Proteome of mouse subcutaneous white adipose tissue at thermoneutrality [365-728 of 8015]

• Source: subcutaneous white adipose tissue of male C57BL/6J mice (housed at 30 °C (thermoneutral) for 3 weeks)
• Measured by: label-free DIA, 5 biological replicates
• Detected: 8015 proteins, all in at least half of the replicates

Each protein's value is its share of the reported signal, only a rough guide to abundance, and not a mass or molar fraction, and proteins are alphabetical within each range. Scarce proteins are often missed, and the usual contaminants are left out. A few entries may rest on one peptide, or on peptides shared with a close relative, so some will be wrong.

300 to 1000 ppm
Acox1 (Peroxisomal acyl-coenzyme A oxidase 1); Actn4 (Alpha-actinin-4); Ak1 (Adenylate kinase isoenzyme 1); Apom (Apolipoprotein M); Arpc4 (Actin-related protein 2/3 complex subunit 4); Arpc5 (Actin-related protein 2/3 complex subunit 5); Art3 (Ecto-ADP-ribosyltransferase 3); Atp2a2/Atp2a1 (Sarcoplasmic/endoplasmic reticulum calcium ATPase 2); Atp5me (ATP synthase F(0) complex subunit e, mitochondrial); Atp5po (ATP synthase peripheral stalk subunit OSCP, mitochondrial); Cap1 (Adenylyl cyclase-associated protein 1); Capza2 (F-actin-capping protein subunit alpha-2); Casq1 (Calsequestrin-1); Cct8 (T-complex protein 1 subunit theta); Cdc42 (Cell division control protein 42 homolog); Ckb (Creatine kinase B-type); Cma1 (Chymase).
Col4a2 (Collagen alpha-2(IV) chain); Coro1a (Coronin-1A); Ddx17/Ddx5 (Probable ATP-dependent RNA helicase DDX17); Dhdh (Trans-1,2-dihydrobenzene-1,2-diol dehydrogenase); Dstn (Destrin); Echdc1 (Ethylmalonyl-CoA decarboxylase); Eef2 (Elongation factor 2); Eif4a2/Eif4a1 (Eukaryotic initiation factor 4A-II); Flna (Filamin-A); G6pdx (Glucose-6-phosphate 1-dehydrogenase X); Gatd3 (Glutamine amidotransferase-like class 1 domain-containing protein 3, mitochondrial); Gda (Guanine deaminase); Glud1 (Glutamate dehydrogenase 1, mitochondrial); Gnb2 (Guanine nucleotide-binding protein G(I)/G(S)/G(T) subunit beta-2); Gnb4/Gnb1/Gnb2 (Guanine nucleotide-binding protein subunit beta-4); Hibch (3-hydroxyisobutyryl-CoA hydrolase, mitochondrial); Ighg2b (Immunoglobulin heavy constant gamma 2B).
Lama4 (Laminin subunit alpha-4); Lamb2 (Laminin subunit beta-2); Lasp1 (LIM and SH3 domain protein 1); Macroh2a2/Macroh2a1 (Core histone macro-H2A.2); Mfap5 (Microfibrillar-associated protein 5); Mrc1 (Macrophage mannose receptor 1); Myh9 (Myosin-9); Myl12b/Myl9 (Myosin regulatory light chain 12B); Ndufs3 (NADH dehydrogenase [ubiquinone] iron-sulfur protein 3, mitochondrial); Nid2 (Nidogen-2); P03987 (Ig gamma-3 chain C region); Pgk2/Pgk1 (Phosphoglycerate kinase 2); Phb1 (Prohibitin 1); Pmpcb/Uqcrc1 (Mitochondrial-processing peptidase subunit beta); Ppp2r1a/Ppp2r1b (Serine/threonine-protein phosphatase 2A 65 kDa regulatory subunit A alpha isoform); Q91V76 (Ester hydrolase C11orf54 homolog); Rab5c/Rab5b/Rab5a (Ras-related protein Rab-5C).
Rac1 (Ras-related C3 botulinum toxin substrate 1); Rpl11 (Large ribosomal subunit protein uL5); Rpl6 (Large ribosomal subunit protein eL6); Rplp0 (Large ribosomal subunit protein uL10); Rps12 (Small ribosomal subunit protein eS12); Rps21 (Small ribosomal subunit protein eS21); Rps4x (Small ribosomal subunit protein eS4); Rps8 (Small ribosomal subunit protein eS8); S100a11 (Protein S100-A11); Serpinb6 (Serpin B6); Sh3bgrl3 (SH3 domain-binding glutamic acid-rich-like protein 3); Slc1a5 (Neutral amino acid transporter B(0)); Sptbn1 (Spectrin beta chain, non-erythrocytic 1); Tagln (Transgelin); Tubb3 (Tubulin beta-3 chain); Uba1 (Ubiquitin-like modifier-activating enzyme 1); Ube2v1/Ube2v2 (Ubiquitin-conjugating enzyme E2 variant 1).
Uqcrc2 (Cytochrome b-c1 complex subunit 2, mitochondrial); Vcl (Vinculin); Vdac1 (Non-selective voltage-gated ion channel VDAC1); Wdr1 (WD repeat-containing protein 1).

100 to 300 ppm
Aacs (Acetoacetyl-CoA synthetase); Abhd14b (Putative protein-lysine deacylase ABHD14B); Acaa1a (3-ketoacyl-CoA thiolase A, peroxisomal); Acaa1b/Acaa1a (3-ketoacyl-CoA thiolase B, peroxisomal); Acadvl (Very long-chain specific acyl-CoA dehydrogenase, mitochondrial); Ace (Angiotensin-converting enzyme); Actr2 (Actin-related protein 2); Adh5/Adh7 (Alcohol dehydrogenase class-3); Afg2a (ATPase family gene 2 protein homolog A); Agpat2 (1-acyl-sn-glycerol-3-phosphate acyltransferase beta); Aip (AH receptor-interacting protein); Ak3 (GTP:AMP phosphotransferase AK3, mitochondrial); Akr1a1 (Aldo-keto reductase family 1 member A1); Akr1e2 (1,5-anhydro-D-fructose reductase); Aldh1l2/Aldh1l1 (Mitochondrial 10-formyltetrahydrofolate dehydrogenase); Aldh9a1 (4-trimethylaminobutyraldehyde dehydrogenase); Anp32b (Acidic leucine-rich nuclear phosphoprotein 32 family member B); Anp32e (Acidic leucine-rich nuclear phosphoprotein 32 family member E); Anxa11 (Annexin A11).
Anxa4 (Annexin A4); Aox3/Xdh/Aox4 (Aldehyde oxidase 3); Ap2m1 (AP-2 complex subunit mu); Apmap (Adipocyte plasma membrane-associated protein); Apoa2 (Apolipoprotein A-II); Apoc1 (Apolipoprotein C-I); Aqp1 (Aquaporin-1); Arf1/Arf2 (ADP-ribosylation factor 1); Arf4/Arf1/Arf5/… (ADP-ribosylation factor 4); Arhgdib (Rho GDP-dissociation inhibitor 2); Arpc1b (Actin-related protein 2/3 complex subunit 1B); Arpc2 (Actin-related protein 2/3 complex subunit 2); Arpc3 (Actin-related protein 2/3 complex subunit 3); Asph (Aspartyl/asparaginyl beta-hydroxylase); Atl3 (Atlastin-3); Atp1a1 (Sodium/potassium-transporting ATPase subunit alpha-1); Atp1a3/Atp1a2/Atp1a1/… (Sodium/potassium-transporting ATPase subunit alpha-3); Atp1b3 (Sodium/potassium-transporting ATPase subunit beta-3); Atp2a1 (Sarcoplasmic/endoplasmic reticulum calcium ATPase 1).
Atp5f1c (ATP synthase F(1) complex subunit gamma, mitochondrial); Atp5pb (ATP synthase peripheral stalk subunit b, mitochondrial); B2m (Beta-2-microglobulin); Banf1 (Barrier-to-autointegration factor); Bsg (Basigin); Ca1 (Carbonic anhydrase 1); Calm1/Calm2/Calm3 (Calmodulin-1); Calu (Calumenin); Capg (Macrophage-capping protein); Capn2 (Calpain-2 catalytic subunit); Capns1/Capns2 (Calpain small subunit 1); Capzb (F-actin-capping protein subunit beta); Cavin3 (Caveolae-associated protein 3); Cbr1 (Carbonyl reductase [NADPH] 1); Cbr2 (Carbonyl reductase [NADPH] 2); Cd9 (CD9 antigen); Cdh13 (Cadherin-13); Ces1f (Carboxylesterase 1F); Cfb (Complement factor B).
Cfh (Complement factor H); Chmp5 (Charged multivesicular body protein 5); Cimap3 (Ciliary microtubule-associated protein 3); Clec3b (Tetranectin); Clic1 (Chloride intracellular channel protein 1); Clta (Clathrin light chain A); Clu (Clusterin); Cmpk1 (UMP-CMP kinase); Col3a1 (Collagen alpha-1(III) chain); Cox5b (Cytochrome c oxidase subunit 5B, mitochondrial); Cox6a1 (Cytochrome c oxidase subunit 6A1, mitochondrial); Cpt2 (Carnitine O-palmitoyltransferase 2, mitochondrial); Crygd/Cryga/Cryge/… (Gamma-crystallin D); Csad (Cysteine sulfinic acid decarboxylase); Csrp1 (Cysteine and glycine-rich protein 1); Cstb (Cystatin-B); Cyct/Cycs (Cytochrome c, testis-specific); Cyp2e1 (Cytochrome P450 2E1); Dbt (Lipoamide acyltransferase component of branched-chain alpha-keto acid dehydrogenase complex, mitochondrial).
Ddost (Dolichyl-diphosphooligosaccharide--protein glycosyltransferase 48 kDa subunit); Ddx39a/Ddx39b (ATP-dependent RNA helicase DDX39A); Dnpep (Aspartyl aminopeptidase); Dynll1 (Dynein light chain 1, cytoplasmic); Dynll2 (Dynein light chain 2, cytoplasmic); Eef1d (Elongation factor 1-delta); Eef1g (Elongation factor 1-gamma); Ehd1 (EH domain-containing protein 1); Ehd3/Ehd1 (EH domain-containing protein 3); Eif4a1 (Eukaryotic initiation factor 4A-I); Epb41l2 (Band 4.1-like protein 2); Epb42/F13a1 (Protein 4.2); Esd (S-formylglutathione hydrolase); Esyt1 (Extended synaptotagmin-1); F2 (Prothrombin); Fah (Fumarylacetoacetase); Flnb/Flna/Flnc (Filamin-B); Fn1 (Fibronectin); Fus (RNA-binding protein FUS).
G6pd2/G6pdx (Glucose-6-phosphate 1-dehydrogenase 2); Ganab (Neutral alpha-glucosidase AB); Gbp6 (Guanylate-binding protein 6); Glo1 (Lactoylglutathione lyase); Gnai1/Gnai2/Gnao1/… (Guanine nucleotide-binding protein G(i) subunit alpha-1); Gng12 (Guanine nucleotide-binding protein G(I)/G(S)/G(O) subunit gamma-12); Gng5 (Guanine nucleotide-binding protein G(I)/G(S)/G(O) subunit gamma-5); Got2 (Aspartate aminotransferase, mitochondrial); Gpd2 (Glycerol-3-phosphate dehydrogenase, mitochondrial); Grhpr (Glyoxylate reductase/hydroxypyruvate reductase); Gsta3 (Glutathione S-transferase A3); Gstm2/Gstm3/Gstm4 (Glutathione S-transferase Mu 2); Gstm3 (Glutathione S-transferase Mu 3); Gsto1 (Glutathione S-transferase omega-1); Gstt1 (Glutathione S-transferase theta-1); H2-Aa (H-2 class II histocompatibility antigen, A-B alpha chain); H2-K1 (H-2 class I histocompatibility antigen, K-B alpha chain); H2az1/H2az2 (Histone H2A.Z); Hdgf (Hepatoma-derived growth factor).
Helz (Probable helicase with zinc finger domain); Hibadh (3-hydroxyisobutyrate dehydrogenase, mitochondrial); Hint2 (Adenosine 5'-monophosphoramidase HINT2); Hmgb2/Hmgb1 (High mobility group protein B2); Hmgn2 (Non-histone chromosomal protein HMG-17); Hnrnpa3 (Heterogeneous nuclear ribonucleoprotein A3); Hnrnpab (Heterogeneous nuclear ribonucleoprotein A/B); Hnrnpc (Heterogeneous nuclear ribonucleoproteins C1/C2); Hnrnpf (Heterogeneous nuclear ribonucleoprotein F); Hnrnph1/Hnrnph2 (Heterogeneous nuclear ribonucleoprotein H); Hrg (Histidine-rich glycoprotein); Hsd17b4 (Peroxisomal multifunctional enzyme type 2); Hspa1b/Hspa8/Hspa1a (Heat shock 70 kDa protein 1B); Hspg2 (Basement membrane-specific heparan sulfate proteoglycan core protein); Idh3g (Isocitrate dehydrogenase [NAD] subunit gamma 1, mitochondrial); Inhca (Inhibitor of carbonic anhydrase); Isg15 (Ubiquitin-like protein ISG15); Itgb1 (Integrin beta-1); Itgb6 (Integrin beta-6).
Itih2 (Inter-alpha-trypsin inhibitor heavy chain H2); Lama2 (Laminin subunit alpha-2); Ldhb (L-lactate dehydrogenase B chain); Lgals3 (Galectin-3); Lmnb2 (Lamin-B2); Lypla1 (Acyl-protein thioesterase 1); Macroh2a1 (Core histone macro-H2A.1); Maob (Amine oxidase [flavin-containing] B); Map3k19 (Mitogen-activated protein kinase kinase kinase 19); Map3k5 (Mitogen-activated protein kinase kinase kinase 5); Marcks (Myristoylated alanine-rich C-kinase substrate); Mcam (Cell surface glycoprotein MUC18); Mccc1 (Methylcrotonoyl-CoA carboxylase subunit alpha, mitochondrial); Mfap2 (Microfibrillar-associated protein 2); Mpc2 (Mitochondrial pyruvate carrier 2); Mtarc2 (Mitochondrial amidoxime reducing component 2); Mup1/Mup2 (Major urinary protein 1); Myh10/Myh9 (Myosin-10); Myh3/Myh8/Myh4/… (Myosin-3).
Myh4 (Myosin-4); Naxe (NAD(P)H-hydrate epimerase); Ncl (Nucleolin); Ndrg2 (Protein NDRG2); Ndufa13 (NADH dehydrogenase [ubiquinone] 1 alpha subcomplex subunit 13); Ndufa2 (NADH dehydrogenase [ubiquinone] 1 alpha subcomplex subunit 2); Ndufb5 (NADH dehydrogenase [ubiquinone] 1 beta subcomplex subunit 5, mitochondrial); Ndufs1 (NADH-ubiquinone oxidoreductase 75 kDa subunit, mitochondrial); Ndufs2 (NADH dehydrogenase [ubiquinone] iron-sulfur protein 2, mitochondrial); Ndufs4 (NADH dehydrogenase [ubiquinone] iron-sulfur protein 4, mitochondrial); Ndufs5 (NADH dehydrogenase [ubiquinone] iron-sulfur protein 5); Ndufv2 (NADH dehydrogenase [ubiquinone] flavoprotein 2, mitochondrial); Npc2 (NPC intracellular cholesterol transporter 2); Npm1 (Nucleophosmin); Oat (Ornithine aminotransferase, mitochondrial); Ogdh (2-oxoglutarate dehydrogenase complex component E1); Orm1 (Alpha-1-acid glycoprotein 1); Oxct1 (Succinyl-CoA:3-ketoacid coenzyme A transferase 1, mitochondrial); P01864 (Ig gamma-2A chain C region secreted form).
Pabpc1 (Polyadenylate-binding protein 1); Pafah1b2 (Platelet-activating factor acetylhydrolase IB subunit alpha2); Pcbp3/Pcbp2 (Poly(rC)-binding protein 3); Pcca (Propionyl-CoA carboxylase alpha chain, mitochondrial); Pccb (Propionyl-CoA carboxylase beta chain, mitochondrial); Pdia4 (Protein disulfide-isomerase A4); Pgls (6-phosphogluconolactonase); Pgrmc1 (Membrane-associated progesterone receptor component 1); Phb2 (Prohibitin-2); Pnp (Purine nucleoside phosphorylase); Pon3 (Serum paraoxonase/lactonase 3); Postn (Periostin); Prkaca/Prkacb (cAMP-dependent protein kinase catalytic subunit alpha); Prkar2b (cAMP-dependent protein kinase type II-beta regulatory subunit); Prpf3 (U4/U6 small nuclear ribonucleoprotein Prp3); Prx (Periaxin); Prxl2a (Peroxiredoxin-like 2A); Psap (Prosaposin); Psma3 (Proteasome subunit alpha type-3).
Psma4 (Proteasome subunit alpha type-4); Psma7 (Proteasome subunit alpha type-7); Psma8/Psma7 (Proteasome subunit alpha type-8); Psmb1 (Proteasome subunit beta type-1); Psmb4 (Proteasome subunit beta type-4); Psme2 (Proteasome activator complex subunit 2); Ptges3 (Prostaglandin E synthase 3); Ptma (Prothymosin alpha); Ptpa (Serine/threonine-protein phosphatase 2A activator); Ptpn6 (Tyrosine-protein phosphatase non-receptor type 6); Pygm (Glycogen phosphorylase, muscle form); Qdpr (Dihydropteridine reductase); Rab14 (Ras-related protein Rab-14); Rab1a/Rab1b (Ras-related protein Rab-1A); Rack1 (Small ribosomal subunit protein RACK1); Rbp4 (Retinol-binding protein 4); Reep5 (Receptor expression-enhancing protein 5); Retn (Resistin); Rnh1 (Ribonuclease inhibitor).
Rpl10a (Large ribosomal subunit protein uL1); Rpl17 (Large ribosomal subunit protein uL22); Rpl19 (Large ribosomal subunit protein eL19); Rpl22 (Large ribosomal subunit protein eL22); Rpl23a (Large ribosomal subunit protein uL23); Rpl26 (Large ribosomal subunit protein uL24); Rpl27a (Large ribosomal subunit protein uL15); Rpl7 (Large ribosomal subunit protein uL30); Rpl7a (Large ribosomal subunit protein eL8); Rpl9 (Large ribosomal subunit protein uL6); Rpn1 (Dolichyl-diphosphooligosaccharide--protein glycosyltransferase subunit 1); Rps10 (Small ribosomal subunit protein eS10); Rps11 (Small ribosomal subunit protein uS17); Rps13 (Small ribosomal subunit protein uS15); Rps18 (Small ribosomal subunit protein uS13); Rps19 (Small ribosomal subunit protein eS19); Rps2 (Small ribosomal subunit protein uS5); Rps20 (Small ribosomal subunit protein uS10); Rps25 (Small ribosomal subunit protein eS25).
Rps27/Rps27l (Small ribosomal subunit protein eS27); Rps3a (Small ribosomal subunit protein eS1); Rps6 (Small ribosomal subunit protein eS6); Rps9 (Small ribosomal subunit protein uS4); Rras/Rras2 (Ras-related protein R-Ras); Rtn3 (Reticulon-3); Rtn4 (Reticulon-4); S100a13 (Protein S100-A13); Samhd1 (Deoxynucleoside triphosphate triphosphohydrolase SAMHD1); Sdha (Succinate dehydrogenase [ubiquinone] flavoprotein subunit, mitochondrial); Septin2 (Septin-2); Septin9 (Septin-9); Serpina3m (Serine protease inhibitor A3M); Serpina6 (Corticosteroid-binding globulin); Sfpq (Splicing factor, proline- and glutamine-rich); Sfxn1 (Sideroflexin-1); Sh3bgrl (Adapter Sh3bgrl); Slc25a10 (Mitochondrial dicarboxylate carrier); Slc4a1 (Band 3 anion transport protein).
Sncb/Sncg (Beta-synuclein); Snx2 (Sorting nexin-2); Spr (Sepiapterin reductase); Spta1/Sptan1 (Spectrin alpha chain, erythrocytic 1); Spty2d1 (Protein SPT2 homolog); Sri (Sorcin); Srsf1 (Serine/arginine-rich splicing factor 1); Srsf3 (Serine/arginine-rich splicing factor 3); Srsf5/Srsf6/Srsf4 (Serine/arginine-rich splicing factor 5); Ssr1 (Translocon-associated protein subunit alpha); Steap3 (Metalloreductase STEAP3); Steap4 (Metalloreductase STEAP4); Stip1 (Stress-induced-phosphoprotein 1); Sucla2 (Succinate--CoA ligase [ADP-forming] subunit beta, mitochondrial); Suclg1 (Succinate--CoA ligase [ADP/GDP-forming] subunit alpha, mitochondrial); Sumo2/Sumo3 (Small ubiquitin-related modifier 2); Sypl1 (Synaptophysin-like protein 1); Taf6l (TAF6-like RNA polymerase II p300/CBP-associated factor-associated factor 65 kDa subunit 6L); Tap2 (Antigen peptide transporter 2).
Tecr (Very-long-chain enoyl-CoA reductase); Tgfbi (Transforming growth factor-beta-induced protein ig-h3); Tgm2 (Protein-glutamine gamma-glutamyltransferase 2); Thy1 (Thy-1 membrane glycoprotein); Tln1 (Talin-1); Tmed9 (Transmembrane emp24 domain-containing protein 9); Tmem205 (Transmembrane protein 205); Tmem43 (Transmembrane protein 43); Tnni2 (Troponin I, fast skeletal muscle); Tpd52l2 (Tumor protein D54); Tpt1 (Translationally-controlled tumor protein); Tspo (Translocator protein); Tst (Thiosulfate sulfurtransferase); Ttn (Titin); Tubb2a/Tubb2b (Tubulin beta-2A chain); Tufm (Elongation factor Tu, mitochondrial); Ube2l3 (Ubiquitin-conjugating enzyme E2 L3); Uqcr10 (Cytochrome b-c1 complex subunit 9); Uqcrq (Cytochrome b-c1 complex subunit 8).
Vapb/Vapa (Vesicle-associated membrane protein-associated protein B); Vat1 (Synaptic vesicle membrane protein VAT-1 homolog); Vps26a (Vacuolar protein sorting-associated protein 26A); Vps35 (Vacuolar protein sorting-associated protein 35); Vwa5a (von Willebrand factor A domain-containing protein 5A); Xdh (Xanthine dehydrogenase/oxidase); Ywhah (14-3-3 protein eta).